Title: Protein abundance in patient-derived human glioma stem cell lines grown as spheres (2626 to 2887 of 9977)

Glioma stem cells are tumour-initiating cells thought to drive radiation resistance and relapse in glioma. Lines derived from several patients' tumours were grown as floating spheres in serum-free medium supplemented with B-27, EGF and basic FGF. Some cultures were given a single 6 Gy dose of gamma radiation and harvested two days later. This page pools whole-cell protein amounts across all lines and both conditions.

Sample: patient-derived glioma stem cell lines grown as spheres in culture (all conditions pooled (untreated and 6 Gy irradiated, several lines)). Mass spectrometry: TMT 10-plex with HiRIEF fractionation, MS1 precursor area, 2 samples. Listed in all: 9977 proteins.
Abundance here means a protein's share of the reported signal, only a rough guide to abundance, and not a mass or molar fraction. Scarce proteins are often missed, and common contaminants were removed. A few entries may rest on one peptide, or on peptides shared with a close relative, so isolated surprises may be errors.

* PCID2 (PCI domain-containing protein 2) — 67 ppm
* H3-3A (Histone H3.3) — 67 ppm
* PPIL3 (Peptidyl-prolyl cis-trans isomerase-like 3) — 67 ppm
* GABARAPL2 (Gamma-aminobutyric acid receptor-associated protein-like 2) — 67 ppm
* VPS4B (Vacuolar protein sorting-associated protein 4B) — 67 ppm
* MAP4K3 (Mitogen-activated protein kinase kinase kinase kinase 3) — 67 ppm
* KPNA1 (Importin subunit alpha-5) — 67 ppm
* BCL2L13 (Bcl-2-like protein 13) — 67 ppm
* NHLRC2 (NHL repeat-containing protein 2) — 66 ppm
* RAB5A (Ras-related protein Rab-5A) — 66 ppm
* NFKB1 (Nuclear factor NF-kappa-B p105 subunit) — 66 ppm
* QRICH1 (Transcriptional regulator QRICH1) — 66 ppm
* UNC119B (Protein unc-119 homolog B) — 66 ppm
* TAX1BP1 (Tax1-binding protein 1) — 66 ppm
* BCAS2 (Pre-mRNA-splicing factor SPF27) — 66 ppm
* CPD (Carboxypeptidase D) — 66 ppm
* IMPA1 (Inositol monophosphatase 1) — 66 ppm
* TMOD2 (Tropomodulin-2) — 66 ppm
* GNA11 (Guanine nucleotide-binding protein subunit alpha-11) — 66 ppm
* HEXA (Beta-hexosaminidase subunit alpha) — 66 ppm
* WRN (Bifunctional 3'-5' exonuclease/ATP-dependent helicase WRN) — 66 ppm
* STK38L (Serine/threonine-protein kinase 38-like) — 66 ppm
* KIF5C (Kinesin heavy chain isoform 5C) — 66 ppm
* KHDRBS3 (KH domain-containing, RNA-binding, signal transduction-associated protein 3) — 66 ppm
* CHAF1B (Chromatin assembly factor 1 subunit B) — 66 ppm
* EXTL3 (Exostosin-like 3) — 66 ppm
* POLDIP2 (Polymerase delta-interacting protein 2) — 66 ppm
* MEAF6 (Chromatin modification-related protein MEAF6) — 66 ppm
* CTSC (Dipeptidyl peptidase 1) — 66 ppm
* PDCD6 (Programmed cell death protein 6) — 66 ppm
* EIF2B4 (Translation initiation factor eIF2B subunit delta) — 66 ppm
* GALK1 (Galactokinase) — 66 ppm
* WDR33 (pre-mRNA 3' end processing protein WDR33) — 66 ppm
* DPM3 (Dolichol-phosphate mannosyltransferase subunit 3) — 65 ppm
* NOSIP (Nitric oxide synthase-interacting protein) — 65 ppm
* MRPL48 (Large ribosomal subunit protein mL48) — 65 ppm
* LAYN (Layilin) — 65 ppm, detected in 1 of 2
* ATAD2 (ATPase family AAA domain-containing protein 2) — 65 ppm
* HSPA14 (Heat shock 70 kDa protein 14) — 65 ppm
* NT5C2 (Cytosolic purine 5'-nucleotidase) — 65 ppm
* ATP6V0A1 (V-type proton ATPase 116 kDa subunit a 1) — 65 ppm
* ARHGEF7 (Rho guanine nucleotide exchange factor 7) — 65 ppm
* EI24 (Etoposide-induced protein 2.4 homolog) — 65 ppm
* ERLEC1 (Endoplasmic reticulum lectin 1) — 65 ppm
* ZNF512 (Zinc finger protein 512) — 65 ppm
* SNX17 (Sorting nexin-17) — 65 ppm
* EIF4G3 (Eukaryotic translation initiation factor 4 gamma 3) — 65 ppm
* CLINT1 (Clathrin interactor 1) — 65 ppm
* AVL9 (Late secretory pathway protein AVL9 homolog) — 65 ppm
* ZC3H4 (Zinc finger CCCH domain-containing protein 4) — 65 ppm
* MANEAL (Glycoprotein endo-alpha-1,2-mannosidase-like protein) — 65 ppm
* SAMD9 (Sterile alpha motif domain-containing protein 9) — 65 ppm
* PTGR1 (Prostaglandin reductase 1) — 65 ppm
* PSMB8 (Proteasome subunit beta type-8) — 65 ppm
* PPHLN1 (Periphilin-1) — 65 ppm
* ASL (Argininosuccinate lyase) — 65 ppm
* FNBP1 (Formin-binding protein 1) — 65 ppm
* PPM1A (Protein phosphatase 1A) — 65 ppm
* ARHGAP35 (Rho GTPase-activating protein 35) — 65 ppm
* AHCYL1 (S-adenosylhomocysteine hydrolase-like protein 1) — 65 ppm
* LIN7C (Protein lin-7 homolog C) — 65 ppm
* OSBPL9 (Oxysterol-binding protein-related protein 9) — 65 ppm
* STIM1 (Stromal interaction molecule 1) — 65 ppm
* METTL13 (eEF1A lysine and N-terminal methyltransferase) — 65 ppm
* SH3GLB2 (Endophilin-B2) — 64 ppm
* BRD9 (Bromodomain-containing protein 9) — 64 ppm
* RAB31 (Ras-related protein Rab-31) — 64 ppm
* MMGT1 (ER membrane protein complex subunit 5) — 64 ppm
* AKAP8 (A-kinase anchor protein 8) — 64 ppm
* ARL6IP5 (PRA1 family protein 3) — 64 ppm
* UAP1L1 (UDP-N-acetylhexosamine pyrophosphorylase-like protein 1) — 64 ppm
* UTP6 (U3 small nucleolar RNA-associated protein 6 homolog) — 64 ppm
* MALSU1 (Mitochondrial assembly of ribosomal large subunit protein 1) — 64 ppm
* FXR2 (RNA-binding protein FXR2) — 64 ppm
* DIAPH2 (Protein diaphanous homolog 2) — 64 ppm
* GRWD1 (Glutamate-rich WD repeat-containing protein 1) — 64 ppm
* LIMD1 (LIM domain-containing protein 1) — 64 ppm
* EDC3 (Enhancer of mRNA-decapping protein 3) — 64 ppm
* SMAP1 (Stromal membrane-associated protein 1) — 64 ppm
* ACSL1 (Long-chain-fatty-acid--CoA ligase 1) — 64 ppm
* MLF2 (Myeloid leukemia factor 2) — 64 ppm
* CCNK (Cyclin-K) — 64 ppm
* UBAP2 (Ubiquitin-associated protein 2) — 64 ppm
* SEL1L (Protein sel-1 homolog 1) — 64 ppm
* SMCR8 (Guanine nucleotide exchange protein SMCR8) — 64 ppm
* ILKAP (Integrin-linked kinase-associated serine/threonine phosphatase 2C) — 64 ppm
* CPSF2 (Cleavage and polyadenylation specificity factor subunit 2) — 64 ppm
* MAP1LC3A (Microtubule-associated protein 1 light chain 3 alpha) — 64 ppm, detected in 1 of 2
* WDR43 (WD repeat-containing protein 43) — 64 ppm
* OTUD6B (Deubiquitinase OTUD6B) — 64 ppm
* UBE2Z (Ubiquitin-conjugating enzyme E2 Z) — 64 ppm
* DOCK10 (Dedicator of cytokinesis protein 10) — 64 ppm
* CLNS1A (Methylosome subunit pICln) — 64 ppm
* RIN1 (Ras and Rab interactor 1) — 64 ppm
* PEDS1 (Plasmanylethanolamine desaturase 1) — 64 ppm
* RPE (Ribulose-phosphate 3-epimerase) — 64 ppm
* MRPL22 (Large ribosomal subunit protein uL22m) — 63 ppm
* TRMT6 (tRNA (adenine(58)-N(1))-methyltransferase non-catalytic subunit TRM6) — 63 ppm
* TRIP10 (Cdc42-interacting protein 4) — 63 ppm
* ASS1 (Argininosuccinate synthase) — 63 ppm
* MRPL34 (Large ribosomal subunit protein bL34m) — 63 ppm
* IMPDH1 (Inosine-5'-monophosphate dehydrogenase 1) — 63 ppm
* ASCC2 (Activating signal cointegrator 1 complex subunit 2) — 63 ppm
* SLC16A3 (Monocarboxylate transporter 4) — 63 ppm
* PPP1R9B (Neurabin-2) — 63 ppm
* UACA (Uveal autoantigen with coiled-coil domains and ankyrin repeats) — 63 ppm
* EXOSC4 (Exosome complex component RRP41) — 63 ppm
* NDUFB9 (NADH dehydrogenase [ubiquinone] 1 beta subcomplex subunit 9) — 63 ppm
* CKAP2 (Cytoskeleton-associated protein 2) — 63 ppm
* MICAL1 ([F-actin]-monooxygenase MICAL1) — 63 ppm
* SMPD4 (Sphingomyelin phosphodiesterase 4) — 63 ppm
* DARS2 (Aspartate--tRNA ligase, mitochondrial) — 63 ppm
* TAGLN3 (Transgelin-3) — 63 ppm
* P4HA2 (Prolyl 4-hydroxylase subunit alpha-2) — 63 ppm
* TAP1 (Antigen peptide transporter 1) — 63 ppm
* GMPPA (Mannose-1-phosphate guanylyltransferase regulatory subunit alpha) — 63 ppm
* GADD45GIP1 (Large ribosomal subunit protein mL64) — 63 ppm
* POLRMT (DNA-directed RNA polymerase, mitochondrial) — 63 ppm
* TNPO2 (Transportin-2) — 63 ppm
* FUBP1 (Far upstream element-binding protein 1) — 63 ppm
* MFAP1 (Microfibrillar-associated protein 1) — 63 ppm
* BRIX1 (Ribosome biogenesis protein BRX1 homolog) — 63 ppm
* ACY1 (Aminoacylase-1) — 63 ppm
* POLDIP3 (Polymerase delta-interacting protein 3) — 63 ppm
* ZC3H11A (Zinc finger CCCH domain-containing protein 11A) — 63 ppm
* PLRG1 (Pleiotropic regulator 1) — 63 ppm
* SUPT6H (Transcription elongation factor SPT6) — 63 ppm
* POLR2I (DNA-directed RNA polymerase II subunit RPB9) — 63 ppm
* DHX16 (Pre-mRNA-splicing factor ATP-dependent RNA helicase DHX16) — 63 ppm
* NIF3L1 (NIF3-like protein 1) — 63 ppm
* LAMTOR3 (Ragulator complex protein LAMTOR3) — 63 ppm
* USP24 (Ubiquitin carboxyl-terminal hydrolase 24) — 63 ppm
* CIP2A (Protein CIP2A) — 63 ppm
* MAPK14 (Mitogen-activated protein kinase 14) — 63 ppm
* HECTD3 (E3 ubiquitin-protein ligase HECTD3) — 63 ppm
* BID (BH3-interacting domain death agonist) — 62 ppm
* STX7 (Syntaxin-7) — 62 ppm
* N4BP1 (NEDD4-binding protein 1) — 62 ppm
* SV2A (Synaptic vesicle glycoprotein 2A) — 62 ppm
* IQGAP3 (Ras GTPase-activating-like protein IQGAP3) — 62 ppm
* LAMA4 (Laminin subunit alpha-4) — 62 ppm
* TEX10 (Testis-expressed protein 10) — 62 ppm
* ELMOD2 (ELMO domain-containing protein 2) — 62 ppm
* MAPK3 (Mitogen-activated protein kinase 3) — 62 ppm
* COIL (Coilin) — 62 ppm
* GNAQ (Guanine nucleotide-binding protein G(q) subunit alpha) — 62 ppm
* DIPK1A (Divergent protein kinase domain 1A) — 62 ppm, detected in 1 of 2
* CLU (Clusterin) — 62 ppm
* CASC3 (Protein CASC3) — 62 ppm
* MRPS26 (Small ribosomal subunit protein mS26) — 62 ppm
* CELF2 (CUGBP Elav-like family member 2) — 62 ppm
* TRMT5 (tRNA (guanine(37)-N(1))-methyltransferase) — 62 ppm
* CCDC82 (Coiled-coil domain-containing protein 82) — 62 ppm
* CHMP6 (Charged multivesicular body protein 6) — 62 ppm
* NUP188 (Nucleoporin NUP188) — 62 ppm
* GABPA (GA-binding protein alpha chain) — 62 ppm
* KAT6A (Histone acetyltransferase KAT6A) — 62 ppm
* TM9SF3 (Transmembrane 9 superfamily member 3) — 62 ppm
* PPP6R1 (Serine/threonine-protein phosphatase 6 regulatory subunit 1) — 62 ppm
* GLMN (Glomulin) — 62 ppm
* HPS3 (BLOC-2 complex member HPS3) — 62 ppm
* RBBP9 (Serine hydrolase RBBP9) — 62 ppm
* CDK13 (Cyclin-dependent kinase 13) — 62 ppm
* STXBP3 (Syntaxin-binding protein 3) — 62 ppm
* TKFC (Triokinase/FMN cyclase) — 62 ppm
* MRPS15 (Small ribosomal subunit protein uS15m) — 62 ppm
* KATNBL1 (KATNB1-like protein 1) — 62 ppm
* ARL1 (ADP-ribosylation factor-like protein 1) — 62 ppm
* POLR2E (DNA-directed RNA polymerases I, II, and III subunit RPABC1) — 62 ppm
* SMG7 (Nonsense-mediated mRNA decay factor SMG7) — 62 ppm
* RAB23 (Ras-related protein Rab-23) — 62 ppm
* GIT1 (ARF GTPase-activating protein GIT1) — 62 ppm
* CES2 (Cocaine esterase) — 62 ppm
* SLC25A20 (Mitochondrial carnitine/acylcarnitine carrier protein) — 62 ppm
* SLMAP (Sarcolemmal membrane-associated protein) — 62 ppm
* ABCF3 (ATP-binding cassette sub-family F member 3) — 62 ppm
* CNPY4 (Protein canopy homolog 4) — 61 ppm
* UBE2Q1 (Ubiquitin-conjugating enzyme E2 Q1) — 61 ppm
* SKA1 (SKA complex subunit 1) — 61 ppm
* SLC25A12 (Electrogenic aspartate/glutamate antiporter SLC25A12, mitochondrial) — 61 ppm
* MCCC2 (Methylcrotonoyl-CoA carboxylase beta chain, mitochondrial) — 61 ppm
* UFC1 (Ubiquitin-fold modifier-conjugating enzyme 1) — 61 ppm
* TMTC3 (Protein O-mannosyl-transferase TMTC3) — 61 ppm
* USP48 (Ubiquitin carboxyl-terminal hydrolase 48) — 61 ppm
* LAMA5 (Laminin subunit alpha-5) — 61 ppm
* TRMT1 (tRNA (guanine(26)-N(2))-dimethyltransferase) — 61 ppm
* CAP2 (Adenylyl cyclase-associated protein 2) — 61 ppm
* PBRM1 (Protein polybromo-1) — 61 ppm
* GK (Glycerol kinase) — 61 ppm
* PRRC2B (Protein PRRC2B) — 61 ppm
* CIAO2B (Cytosolic iron-sulfur assembly component 2B) — 61 ppm
* EXT2 (Exostosin-2) — 61 ppm
* YJU2 (Splicing factor YJU2) — 61 ppm
* UTP15 (U3 small nucleolar RNA-associated protein 15 homolog) — 61 ppm
* PAPOLA (Poly(A) polymerase alpha) — 61 ppm
* COL1A2 (Collagen alpha-2(I) chain) — 61 ppm
* HLA-A (HLA class I histocompatibility antigen, A alpha chain) — 61 ppm
* MAGI2 (Membrane-associated guanylate kinase, WW and PDZ domain-containing protein 2) — 61 ppm
* AKAP13 (A-kinase anchor protein 13) — 61 ppm
* RFC4 (Replication factor C subunit 4) — 61 ppm
* OXA1L (Mitochondrial inner membrane protein OXA1L) — 61 ppm
* NOL11 (Nucleolar protein 11) — 61 ppm
* TRAK2 (Trafficking kinesin-binding protein 2) — 61 ppm
* IL1RAP (Interleukin-1 receptor accessory protein) — 61 ppm
* WDR83 (WD repeat domain-containing protein 83) — 61 ppm
* SLAIN1 (SLAIN motif-containing protein 1) — 61 ppm
* KIF2C (Kinesin-like protein KIF2C) — 61 ppm
* RBM41 (RNA-binding protein 41) — 61 ppm
* RELCH (RAB11-binding protein RELCH) — 60 ppm
* ALG5 (Dolichyl-phosphate beta-glucosyltransferase) — 60 ppm
* DNAJC10 (DnaJ homolog subfamily C member 10) — 60 ppm
* PURA (Transcriptional activator protein Pur-alpha) — 60 ppm
* CES1 (Liver carboxylesterase 1) — 60 ppm, detected in 1 of 2
* TBC1D9B (TBC1 domain family member 9B) — 60 ppm
* SFT2D3 (Vesicle transport protein SFT2C) — 60 ppm
* MAGEC2 (Melanoma-associated antigen C2) — 60 ppm
* SRCAP (Helicase SRCAP) — 60 ppm
* MVK (Mevalonate kinase) — 60 ppm
* SCARB1 (Scavenger receptor class B member 1) — 60 ppm
* CD2BP2 (CD2 antigen cytoplasmic tail-binding protein 2) — 60 ppm
* TERF2IP (Telomeric repeat-binding factor 2-interacting protein 1) — 60 ppm
* RRS1 (Ribosome biogenesis regulatory protein homolog) — 60 ppm
* ARG1 (Arginase-1) — 60 ppm, detected in 1 of 2
* KIF15 (Kinesin-like protein KIF15) — 60 ppm
* APOD (Apolipoprotein D) — 60 ppm
* NLE1 (Notchless protein homolog 1) — 60 ppm
* DECR2 (Peroxisomal 2,4-dienoyl-CoA reductase [(3E)-enoyl-CoA-producing]) — 60 ppm
* MRPL15 (Large ribosomal subunit protein uL15m) — 60 ppm
* KNL1 (Outer kinetochore KNL1 complex subunit KNL1) — 60 ppm
* PWP2 (Periodic tryptophan protein 2 homolog) — 60 ppm
* KRR1 (KRR1 small subunit processome component homolog) — 60 ppm
* SCYL2 (SCY1-like protein 2) — 60 ppm
* MTX1 (Metaxin-1) — 60 ppm
* DDX39A (ATP-dependent RNA helicase DDX39A) — 60 ppm
* CSRP2 (Cysteine and glycine-rich protein 2) — 60 ppm
* DR1 (Protein Dr1) — 60 ppm
* UBASH3B (Ubiquitin-associated and SH3 domain-containing protein B) — 60 ppm
* PLCB3 (1-phosphatidylinositol 4,5-bisphosphate phosphodiesterase beta-3) — 60 ppm
* NCOA5 (Nuclear receptor coactivator 5) — 60 ppm
* EXOC3 (Exocyst complex component 3) — 60 ppm
* FADS1 (Acyl-CoA (8-3)-desaturase) — 60 ppm
* FAM136A (Protein FAM136A) — 60 ppm
* INPPL1 (Phosphatidylinositol 3,4,5-trisphosphate 5-phosphatase 2) — 60 ppm
* PEX14 (Peroxisomal membrane protein PEX14) — 60 ppm
* POLD3 (DNA polymerase delta subunit 3) — 60 ppm
* TFCP2 (Alpha-globin transcription factor CP2) — 60 ppm
* RPAP1 (RNA polymerase II-associated protein 1) — 60 ppm
* RBM6 (RNA-binding protein 6) — 60 ppm
* CHMP7 (Charged multivesicular body protein 7) — 59 ppm
* SDCBP (Syntenin-1) — 59 ppm
* MRPS33 (Small ribosomal subunit protein mS33) — 59 ppm
* ABHD15 (Protein ABHD15) — 59 ppm
* TCEAL4 (Transcription elongation factor A protein-like 4) — 59 ppm
* ARL8B (ADP-ribosylation factor-like protein 8B) — 59 ppm
* SAMHD1 (Deoxynucleoside triphosphate triphosphohydrolase SAMHD1) — 59 ppm
* FLRT3 (Leucine-rich repeat transmembrane protein FLRT3) — 59 ppm
* CTTNBP2NL (CTTNBP2 N-terminal-like protein) — 59 ppm
* WDR5 (WD repeat-containing protein 5) — 59 ppm
* CNPY3 (Protein canopy homolog 3) — 59 ppm
* B2M (Beta-2-microglobulin) — 59 ppm
* STK24 (Serine/threonine-protein kinase 24) — 59 ppm
* IFT25 (Intraflagellar transport protein 25 homolog) — 59 ppm